## CTHT_0029800 – Eukaryotic translation initiation factor 5A, Chaetomium thermophilum [G0S8G5]

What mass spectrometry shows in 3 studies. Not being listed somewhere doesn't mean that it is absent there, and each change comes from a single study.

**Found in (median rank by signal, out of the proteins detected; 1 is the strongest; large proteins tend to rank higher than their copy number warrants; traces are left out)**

* cultured cells  rank 65 of 5000 (1 study)
* mycelium  rank 290 of 3700 (1 study)

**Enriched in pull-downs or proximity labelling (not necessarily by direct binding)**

* SND3-TwinStrep/CCDC47-FLAG pull-down vs wild-type control pull-down, both in the ribosome-pellet fraction, in ribosome-pellet fraction of anti-FLAG pull-downs from Chaetomium thermophilum membranes: 2.4x (n=4)